# Kmt2d (Histone-lysine N-methyltransferase 2D), Mus musculus

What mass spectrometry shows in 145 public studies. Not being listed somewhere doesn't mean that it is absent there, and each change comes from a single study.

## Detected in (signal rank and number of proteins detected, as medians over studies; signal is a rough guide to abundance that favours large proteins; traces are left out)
* cortical GFP-negative cells; #380 of 3900 (2 studies, 330 to 440)
* mini-oocytes; #700 of 6000 (1 study)
* pancreatic epithelial cells; #1100 of 5400 (1 study)
* astrocytes; #1300 of 6100 (1 study)
* tenocytes; #1300 of 6200 (1 study)
* cerebrospinal fluid; #780 of 1900 (1 study)
* blood progenitor cells; #1900 of 8300 (1 study)
* Th17 cells; #1800 of 6000 (1 study)
* femur; #1800 of 6200 (1 study)
* induced regulatory T cells; #1400 of 3800 (1 study)
* B cells; #1900 of 6800 (2 studies, 590 to 3300)
* hepatoma cells; #2200 of 8600 (1 study)
* pelvis; #2100 of 6100 (1 study)
* E0771 cells; #2100 of 6000 (1 study)
* mast cells; #2200 of 6600 (1 study)
* forearm bone; #2200 of 6400 (1 study)
* Th2 cells; #2300 of 7200 (2 studies)
* calvaria; #1800 of 4600 (1 study)
* cerebellum; #2300 of 6700 (2 studies, 1900 to 2800)
* embryo head; #2400 of 7400 (1 study)
* spleen; #2400 of 6100 (3 studies, 2300 to 5000)
* CD4+ T cells; #2600 of 7100 (5 studies, 2200 to 3700)
* colon epithelial cells; #2700 of 7300 (2 studies, 2100 to 3300)
* spermatogonia; #2700 of 7300 (1 study)
* lymph node T cells; #2700 of 7000 (1 study)
* T cells; #2600 of 6100 (3 studies, 2300 to 4600)
* hippocampal neurons; #2900 of 8000 (1 study)
* naive CD4+ T cells; #2100 of 4200 (2 studies, 1800 to 2500)
* activated CD4+ T cells; #2300 of 4600 (2 studies, 1200 to 3300)
* somites; #2900 of 7500 (1 study)
* cancer-associated fibroblasts; #2500 of 5500 (1 study)
* colon epithelium (Mus musculus with Citrobacter rodentium); #2700 of 6300 (1 study)
* B16-F10 cells; #3100 of 7400 (1 study)
* MutuDC cells; #2900 of 6400 (1 study)
* spleen B cells; #2800 of 5900 (2 studies, 2700 to 2800)
* retina; #3000 of 6700 (4 studies, 2000 to 4100)
* anterior presomitic mesoderm; #3200 of 7500 (1 study)
* cortical neurons; #3000 of 6700 (2 studies, 2900 to 3100)
* γδT17 cells; #2900 of 6100 (1 study)
* embryonic stem cells; #3100 of 6600 (10 studies, middle half 2500 to 3500)
* striatum; #3400 of 7700 (2 studies, 2300 to 4500)
* activated B cells; #3700 of 7800 (2 studies, 2800 to 4500)
* AML cells; #3100 of 5600 (1 study)
* C2C12 cells; #3600 of 7200 (1 study)
* thymus; #3700 of 8000 (1 study)
* CD8+ T cells; #3500 of 7100 (7 studies, 960 to 5200)
* bone marrow-derived macrophages; #3500 of 7000 (2 studies, 3300 to 3800)
* preMegE bone marrow progenitors; #2800 of 4200 (1 study)
* brain; #3800 of 8000 (4 studies, 2200 to 6300)
* bone marrow monocytes; #2800 of 4200 (1 study)
* NIH-3T3 cells; #3600 of 6800 (3 studies, 1800 to 4000)
* liver; #3600 of 6800 (6 studies, 340 to 4800)
* embryo; #3300 of 5700 (1 study)
* cytotoxic T cells; #3500 of 6600 (3 studies, 3300 to 4700)
* posterior presomitic mesoderm; #3800 of 7400 (1 study)
* ovary; #3900 of 7900 (1 study)
* embryonic fibroblasts; #3900 of 7700 (5 studies, 2000 to 5200)
* preCFU-E bone marrow progenitors; #3000 of 4400 (1 study)
* CGR8 cells; #3500 of 6000 (1 study)
* hippocampus; #3700 of 6500 (3 studies, 2000 to 5900)
* peritoneal exudate cells; #3200 of 4700 (1 study)
* lung adenocarcinoma cells; #3500 of 5500 (1 study)
* bone marrow inflammatory monocytes; #3900 of 6700 (1 study)
* head; #3600 of 5800 (1 study)
* microglia; #4000 of 6800 (4 studies, 3600 to 6200)
* glomeruli; #5100 of 9700 (1 study)
* kidney tubules; #4200 of 6600 (1 study)
* fibroblasts; #4700 of 7900 (1 study)
* spermatocytes; #4400 of 7000 (1 study)
* pluripotent stem cells; #4500 of 7000 (1 study)
* kidney; #4800 of 7900 (3 studies, 530 to 4900)
* MH22a cells; #4300 of 6300 (1 study)
* intestinal epithelial cells; #4700 of 7300 (1 study)
* spinal cord macrophages; #5100 of 8400 (1 study)
* MIN6 cells; #5200 of 8300 (1 study)
* pancreatic islets; #5700 of 8500 (2 studies)
* primary neurons; #6300 of 9200 (1 study)

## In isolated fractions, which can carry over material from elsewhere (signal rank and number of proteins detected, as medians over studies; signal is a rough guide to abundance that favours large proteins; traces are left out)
* striatum, synaptic membranes; #380 of 3000 (1 study)
* hippocampus, synaptic membranes; #390 of 2900 (1 study)
* cerebellum, synaptic membranes; #410 of 3000 (1 study)
* prefrontal cortex, synaptic membranes; #460 of 3100 (1 study)
* forebrain excitatory neurons, nucleus; #390 of 2100 (1 study)
* embryonic stem cells, nuclear extract; #620 of 3800 (1 study)
* C2C12 cells, nucleus; #830 of 5800 (1 study)
* astrocytes, culture medium; #730 of 3400 (1 study)
* embryonic stem cells, chromatin; #1600 of 7900 (1 study)
* pluripotent stem cells, chromatin; #1400 of 5600 (1 study)

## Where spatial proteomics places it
* nuclear chromatin; E14TG2a cells
* chromatin; E14TG2a cells

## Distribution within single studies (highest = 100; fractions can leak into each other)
* heart 100, small intestine 5, spleen 3, stomach 3, down to lung 2
* fractions of neural stem cells: nucleus 100, whole 26, cytosol 7

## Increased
* anti-IgM + IL-4 (40 h) vs naive, in B cells purified from lymph nodes of adult C57BL/6 mice: 1.8× (n=3)
* wild-type C. rodentium-attached cells (6 dpi) vs uninfected, in EpCAM+ colonic epithelial cells sorted from distal colon of C57BL/6 mice: 1.4× (n=3)
* 2i + LIF medium vs serum + LIF medium, in chromatin purified by SPACE from 46C mouse embryonic stem cells: 2.6× (n=2)
* mTOR inhibitor (48 h) vs untreated, in mouse E14 embryonic stem cells: 1.8× (n=3)
* wild-type Citrobacter rodentium infection vs uninfected, in intestinal epithelial cells isolated from the colon of mice: 1.6× (n=2)
* cerulein-induced acute pancreatitis vs sham, in pancreas of mice: 1.6× (n=6)
* dietary restriction vs ad libitum feeding, in small intestinal crypts of young mice: 1.7× (n=4)

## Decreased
* anti-CD40 (40 h) vs naive, in B cells purified from lymph nodes of adult C57BL/6 mice: 1.5× (n=3)
* Ant2 knockout vs wild type, in CD8 T cells from spleen of mice: 1.6× (n=5)
* CYLD-deficient vs wild-type, day 3 of reprogramming, in mouse embryonic fibroblasts and early iPSC colonies during reprogramming with Yamanaka factors: 1.6× (n=3)
* CYLD-deficient vs wild-type, day 4 of reprogramming, in mouse embryonic fibroblasts and early iPSC colonies during reprogramming with Yamanaka factors: 1.5× (n=3)
* 72 h of epiblast-like cell induction vs untreated, in mouse embryonic stem cells (E14TG2a) differentiated towards epiblast-like cells: 1.5× (n=4)
* 6-AN/Cys@ZIF-8 (24 h) vs untreated, in mouse Hepa1-6 hepatoma cells: 1.5× (n=4)
* 4 weeks vs 1 week of age, in kidney of C57BL/6J mice: 1.5× (n=10)
* Slc33a1 knockout with empty vector vs Slc33a1 cDNA add-back, in Slc33a1 knockout KPK mouse lung cancer cells: 1.4× (n=3)
* NPLC0393 vs no NPLC0393, both with CCl4, in liver of male C57BL/6 mice: 1.4× (n=3)
* hepatocyte Tsc1 knockout with RagA GTP vs wild type, in livers of adult female mice after 24 h fasting: 1.4× (n=4)
* old (24 months) vs young (3 months), in whole lung of C57BL/6 mice: quantified only in young (n=4)
* IgE, IL-4 and IL-33 vs untreated, in cultured primary mouse mast cells: 1.8× (n=4)
* round spermatids vs late diplotene spermatocytes, in sorted male germ cells from mouse testis: 2.1× (n=3)

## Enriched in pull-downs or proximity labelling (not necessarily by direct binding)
* astrocyte TurboID pull-down vs tdTomato control pull-down, both LPS-injected, in streptavidin pull-downs of biotinylated proteins from cortex of adult mice with astrocyte-specific AAV expression: quantified only in TurboID LPS (n=3)
* anti-ARID1A pull-down vs IgG control pull-down, in immunoprecipitates from mouse embryonic stem cells: 380× (n=2)
* biotin-labelled p300 proximity pull-down vs no-biotin control, in streptavidin pull-downs from mouse gastruloids expressing a p300 proximity-labelling fusion: 5.3× (n=3)

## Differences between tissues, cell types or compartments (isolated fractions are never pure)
* GFP-positive interneurons vs GFP-negative cells, both from sham mice, in Mus musculus: 3.6× lower (n=6)
* nucleus vs whole cell input, in mouse neural stem cells: 3.8× higher (n=4)
* nucleus vs cytosol, in mouse neural stem cells: 13× higher (n=4)

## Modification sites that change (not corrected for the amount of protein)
* S1263 phosphorylation (Q6PDK2): 32 °C vs 37 °C, both in 350 mOsm/l medium, in quiescent primary lung fibroblasts from mice, grown to confluence in culture: 1.9× lower (n=2)
* S1811 phosphorylation (Q6PDK2): 72 h of epiblast-like cell induction vs untreated, in mouse embryonic stem cells (E14TG2a) differentiated towards epiblast-like cells: 2.7× lower (n=4)
* S1815 phosphorylation (Q6PDK2): 72 h of epiblast-like cell induction vs untreated, in mouse embryonic stem cells (E14TG2a) differentiated towards epiblast-like cells: 3.3× lower (n=4)
* S2208 phosphorylation (Q6PDK2): HBSS starvation (1 h) vs fed DMEM, in ULK1-re-expressing cells, in ULK1/ULK2 double knockout mouse embryonic fibroblasts: 1.6× lower (n=5)
* S2217 phosphorylation (Q6PDK2): dexamethasone vs untreated, both unstimulated, in mouse 3T3-L1 adipocytes differentiated in culture: 3.1× higher (n=4)
* S2217 phosphorylation (Q6PDK2): 4OHT induction of cRAF-ErT2 (2 h) vs non-induced, both with DMSO, in Erk1-knockout, Erk2-null mouse embryonic stem cells expressing analogue-sensitive Erk2 Q103A and inducible cRAF-ErT2: 1.8× higher (n=3)
* S2231 phosphorylation (Q6PDK2): insulin (100 nM, 10 min) vs no insulin, in control cells, in mouse 3T3-L1 adipocytes differentiated in culture: 2.3× higher (n=6)
* S2231 phosphorylation (Q6PDK2): insulin (100 nM, 10 min) vs no insulin, in dexamethasone-treated cells, in mouse 3T3-L1 adipocytes differentiated in culture: 2.2× higher (n=4)
* S2231 phosphorylation (Q6PDK2): insulin (100 nM, 10 min) vs no insulin, in TNF-treated cells, in mouse 3T3-L1 adipocytes differentiated in culture: 2× higher (n=4)
* S2231 phosphorylation (Q6PDK2): insulin (100 nM, 10 min) vs no insulin, in MPQ-treated cells, in mouse 3T3-L1 adipocytes differentiated in culture: 2.6× higher (n=4); this study has 3 more such comparisons
* S2231 phosphorylation (Q6PDK2): HBSS starvation (1 h) vs fed DMEM, in ULK1-re-expressing cells, in ULK1/ULK2 double knockout mouse embryonic fibroblasts: 2.2× lower (n=5)
* S2231 phosphorylation (Q6PDK2): BVD-523 vs no inhibitor, Erk1 R84S, day 3, in mouse NIH3T3 cell clones stably expressing human Erk1: 3.9× lower (n=3)
* S2253 phosphorylation (Q6PDK2): 72 h of epiblast-like cell induction vs untreated, in mouse embryonic stem cells (E14TG2a) differentiated towards epiblast-like cells: 2.7× lower (n=4)
* S2266 phosphorylation (Q6PDK2): 72 h of epiblast-like cell induction vs untreated, in mouse embryonic stem cells (E14TG2a) differentiated towards epiblast-like cells: 2.7× lower (n=4)
* S2299 phosphorylation (Q6PDK2): insulin stimulation vs no insulin, both untreated, in 3T3-L1 adipocytes differentiated in culture from fibroblasts: 2.1× higher (n=4)
* S2299 phosphorylation (Q6PDK2): insulin (100 nM, 10 min) vs no insulin, in control cells, in mouse 3T3-L1 adipocytes differentiated in culture: 2.2× higher (n=6)
* S2299 phosphorylation (Q6PDK2): insulin (100 nM, 10 min) vs no insulin, in dexamethasone-treated cells, in mouse 3T3-L1 adipocytes differentiated in culture: 1.9× higher (n=4)
* S2299 phosphorylation (Q6PDK2): insulin (100 nM, 10 min) vs no insulin, in TNF-treated cells, in mouse 3T3-L1 adipocytes differentiated in culture: 1.8× higher (n=4)
* S2299 phosphorylation (Q6PDK2): insulin (100 nM, 10 min) vs no insulin, in MPQ-treated cells, in mouse 3T3-L1 adipocytes differentiated in culture: 2.3× higher (n=4)
* S2299 phosphorylation (Q6PDK2): chronic insulin vs untreated, both insulin-stimulated, in mouse 3T3-L1 adipocytes differentiated in culture: 2.1× lower (n=4)
* S2299 phosphorylation (Q6PDK2): 72 h of epiblast-like cell induction vs untreated, in mouse embryonic stem cells (E14TG2a) differentiated towards epiblast-like cells: 2.3× lower (n=4)
* S2299 phosphorylation (Q6PDK2): 4OHT induction of cRAF-ErT2 (2 h) vs non-induced, both with DMSO, in Erk1-knockout, Erk2-null mouse embryonic stem cells expressing analogue-sensitive Erk2 Q103A and inducible cRAF-ErT2: 1.4× higher (n=3)
* S2299 phosphorylation (Q6PDK2): BVD-523 vs no inhibitor, Erk1 R84S, day 3, in mouse NIH3T3 cell clones stably expressing human Erk1: 3.1× lower (n=3)
* S2299 phosphorylation (Q6PDK2): Fgfr2 lacking exon 18 overexpression vs GFP, in mouse NMuMG mammary epithelial cells stably expressing the indicated construct: 1.7× higher (n=4)
* S2299 phosphorylation (Q6PDK2): Fgfr2 lacking exon 18 vs full-length Fgfr2, in mouse NMuMG mammary epithelial cells stably expressing the indicated construct: 1.7× higher (n=4)
* S2597 phosphorylation (Q6PDK2): dexamethasone vs untreated, both unstimulated, in mouse 3T3-L1 adipocytes differentiated in culture: 1.7× higher (n=4)
* S2597 phosphorylation (Q6PDK2): HBSS starvation (1 h) vs fed DMEM, in ULK1-re-expressing cells, in ULK1/ULK2 double knockout mouse embryonic fibroblasts: 1.6× lower (n=5)
* S2597 phosphorylation (Q6PDK2): 72 h of epiblast-like cell induction vs untreated, in mouse embryonic stem cells (E14TG2a) differentiated towards epiblast-like cells: quantified only in 0 min (n=4)
* S2597 phosphorylation (Q6PDK2): 4OHT induction of cRAF-ErT2 (2 h) vs non-induced, both with DMSO, in Erk1-knockout, Erk2-null mouse embryonic stem cells expressing analogue-sensitive Erk2 Q103A and inducible cRAF-ErT2: 1.7× higher (n=3)
* S2597 phosphorylation (Q6PDK2): 32 °C vs 37 °C, both in 350 mOsm/l medium, in quiescent primary lung fibroblasts from mice, grown to confluence in culture: 1.8× lower (n=2)
* S2684 phosphorylation (Q6PDK2): 4OHT induction of cRAF-ErT2 (2 h) vs non-induced, both with DMSO, in Erk1-knockout, Erk2-null mouse embryonic stem cells expressing analogue-sensitive Erk2 Q103A and inducible cRAF-ErT2: 1.6× higher (n=3)
* S727 phosphorylation (Q6PDK2): 72 h of epiblast-like cell induction vs untreated, in mouse embryonic stem cells (E14TG2a) differentiated towards epiblast-like cells: 1.8× lower (n=4)
* T1822 phosphorylation (Q6PDK2): 72 h of epiblast-like cell induction vs untreated, in mouse embryonic stem cells (E14TG2a) differentiated towards epiblast-like cells: 2.7× lower (n=4)
* T2197 phosphorylation (Q6PDK2): insulin (100 nM, 10 min) vs no insulin, in control cells, in mouse 3T3-L1 adipocytes differentiated in culture: 2.9× higher (n=6)
* T2197 phosphorylation (Q6PDK2): insulin (100 nM, 10 min) vs no insulin, in dexamethasone-treated cells, in mouse 3T3-L1 adipocytes differentiated in culture: 2.7× higher (n=4)
* T2197 phosphorylation (Q6PDK2): insulin (100 nM, 10 min) vs no insulin, in MPQ-treated cells, in mouse 3T3-L1 adipocytes differentiated in culture: 2.6× higher (n=4)
* T2596 phosphorylation (Q6PDK2): 4OHT induction of cRAF-ErT2 (2 h) vs non-induced, both with DMSO, in Erk1-knockout, Erk2-null mouse embryonic stem cells expressing analogue-sensitive Erk2 Q103A and inducible cRAF-ErT2: 1.8× higher (n=3)
* T2596 phosphorylation (Q6PDK2): 1-NM-PP1 vs DMSO pretreatment, both with 4OHT induction, in Erk1-knockout, Erk2-null mouse embryonic stem cells expressing analogue-sensitive Erk2 Q103A and inducible cRAF-ErT2: 1.6× lower (n=3)
* T3127 phosphorylation (Q6PDK2): 4OHT induction of cRAF-ErT2 (2 h) vs non-induced, both with DMSO, in Erk1-knockout, Erk2-null mouse embryonic stem cells expressing analogue-sensitive Erk2 Q103A and inducible cRAF-ErT2: 1.5× lower (n=3)
* T4388 phosphorylation (Q6PDK2): insulin stimulation vs no insulin, both untreated, in 3T3-L1 adipocytes differentiated in culture from fibroblasts: 2.1× higher (n=4)
* Y2256 phosphorylation (Q6PDK2): chronic insulin vs untreated, both insulin-stimulated, in mouse 3T3-L1 adipocytes differentiated in culture: 1.5× lower (n=4)